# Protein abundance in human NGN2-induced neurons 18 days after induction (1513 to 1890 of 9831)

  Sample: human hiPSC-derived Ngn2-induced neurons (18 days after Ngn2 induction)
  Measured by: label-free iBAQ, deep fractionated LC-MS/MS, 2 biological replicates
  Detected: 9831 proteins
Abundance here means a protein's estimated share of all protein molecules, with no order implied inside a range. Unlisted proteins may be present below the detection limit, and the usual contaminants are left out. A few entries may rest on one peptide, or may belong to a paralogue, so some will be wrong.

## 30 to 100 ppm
  AASDHPPT
  ABCF1
  ABCF3
  ABHD10
  ACTL6A
  ACTR10
  ACYP1
  ADD3
  ADK
  AGAP1
  AGFG1
  AGL
  AGO2
  AGPS
  AGTPBP1
  AK2
  AK4
  AKT1
  AP3B1
  APEH
  APLP2
  APOE
  ARF5
  ARHGAP21
  ARHGEF2
  ARL6IP1
  ARL8A
  ARMCX3
  ASAP1
  ASCC3
  ATAD1
  ATP13A1
  ATP1B3
  ATP2C1
  ATP6AP1
  ATP6V0C
  ATXN2
  BAG6
  BAIAP2
  BIN1
  BRSK1
  BZW2
  C1QBP
  CALD1
  CAMK2D
  CAMSAP2
  CAPNS1
  CAPZA1
  CARHSP1
  CBL
  CCDC124
  CCDC47
  CDK1
  CDS2
  CHAMP1
  CHORDC1
  CISD2
  CKMT1A
  CLINT1
  CNTNAP2
  COL6A1
  COL6A3
  COPE
  CPSF1
  CPSF7
  CPT1A
  CRAT
  CRK
  CROT
  CSNK1A1
  CSRP2
  CTPS2
  CYP51A1
  DAAM1
  DAP3
  DCAKD
  DCHS1
  DENR
  DIABLO
  DLGAP4
  DMTN
  DNAJB1
  DNAJC13
  DNAJC8
  DNMT1
  DOCK3
  DTYMK
  ECH1
  EIF2A
  EIF2B1
  EIF4G3
  EIF5
  EIF6
  ELMOD2
  EML1
  ERGIC1
  ERO1A
  ERP44
  EXOC2
  EXOC3
  EXOC4
  EXOC7
  FAM171A2
  FBLIM1
  FBLL1
  FLOT2
  FN3K
  FSD1L
  FXR2
  GAPVD1
  GBF1
  GEMIN5
  GGH
  GMDS
  GMFB
  GNAZ
  GNS
  GOLM1
  GPD1L
  GRIP1
  GSPT1
  GTF3C1
  GTF3C5
  GTPBP4
  HADH
  HDAC1
  HECTD1
  HERC1
  HIBCH
  HIP1R
  HMOX2
  HNRNPAB
  HOOK3
  HSPG2
  IK
  INPP4A
  IQGAP2
  ISOC1
  KBTBD11
  KDM1A
  KIF3A
  KIF5A
  KLC4
  KPNA4
  KPNA6
  KRT8
  LAMA1
  LAMP2
  LANCL2
  LARP4B
  LAS1L
  LCMT1
  LIG3
  LIMA1
  LINGO1
  LNPK
  LPCAT1
  LRRC57
  MADD
  MAGOHB
  MAPK8IP3
  MCAM
  MCTS1
  MDK
  MEAK7
  MFN2
  MIA3
  MMS19
  MMUT
  MPZL1
  MRPL12
  MRPS28
  MTCH1
  MTHFD1L
  MTOR
  MTREX
  MTX1
  MVD
  MYBBP1A
  MYCBP2
  MYO1C
  NACA
  NAE1
  NAXD
  NBAS
  NCAM2
  NCOA5
  NDUFA12
  NDUFA9
  NDUFV2
  NEDD8
  NMT1
  NOC2L
  NOP2
  NPC2
  NPLOC4
  NQO1
  NRDC
  NRXN1
  NSDHL
  NUCKS1
  NUMBL
  NUP133
  NXN
  OCIAD1
  OPTN
  OSBP
  PAIP1
  PAPSS1
  PBRM1
  PC
  PCDHGB6
  PDCD11
  PDCD6
  PDE12
  PDE4DIP
  PDXK
  PFDN6
  PGM2
  PI4KA
  PIGT
  PITHD1
  PLEKHA5
  PLIN3
  PLPBP
  PLRG1
  PMPCA
  POGZ
  POLR2B
  POMT1
  PPFIA2
  PPM1B
  PPM1E
  PPME1
  PPP1R12A
  PPP1R9B
  PPP2R5B
  PPP2R5E
  PPP3CB
  PRKACA
  PRKAR1A
  PRKCD
  PRKG1
  PRPF3
  PRPF4
  PRPF40A
  PSMD5
  PSME1
  PSME2
  PTGFRN
  PTK7
  PTPRZ1
  PUM1
  RAB39B
  RAB3B
  RAB3GAP1
  RAB6B
  RAB8A
  RABGGTA
  RAE1
  RALGAPB
  RANBP6
  RAPH1
  RBM10
  RBM25
  RCN2
  REM2
  RHEB
  RNF20
  RNF214
  RNMT
  ROBO1
  ROBO2
  RPA1
  RPS6KA1
  RRAS2
  RRM1
  RRP1B
  SAMHD1
  SAMM50
  SART1
  SCAMP3
  SCFD1
  SCYL2
  SDSL
  SEC16A
  SEC61B
  SELENOH
  SERPINB6
  SESTD1
  SH3GLB2
  SIPA1L3
  SIRT2
  SKIC2
  SLC12A2
  SLC17A6
  SLC7A5
  SLK
  SLTM
  SMAP1
  SMARCD1
  SMC2
  SMPD3
  SNRNP40
  SNX1
  SNX4
  SORD
  SPECC1L
  SPOCK2
  SRGAP2
  SRP54
  SRPK1
  SRPK2
  SRSF4
  SRSF5
  SSR4
  STK24
  STK39
  STMN2
  STRN3
  STX1A
  SUN2
  SYMPK
  SYNGR3
  TANC2
  TAOK1
  TCF25
  TENM4
  TEX10
  THOP1
  THY1
  TJP1
  TM9SF2
  TM9SF4
  TMED2
  TMEM30A
  TMEM35A
  TMEM65
  TMOD2
  TNPO3
  TP53I11
  TP53I3
  TPD52L2
  TRIM71
  TRNT1
  TRRAP
  TSC2
  TSC22D1
  TSG101
  TSN
  TTYH1
  TWF2
  U2AF2
  UBA3
  UBE2K
  UBE3A
  UBLCP1
  UCHL3
  UCHL5
  UFC1
  UFL1
  UNC13B
  UQCRQ
  VPS13C
  VPS33A
  VTI1B
  WDR37
  WDR44
  WNK1
  WNK2
  XPR1
  XRN2
  YTHDF2
  ZCCHC3
  ZMYM2
  ZNF326
  ZNF462
  ZYX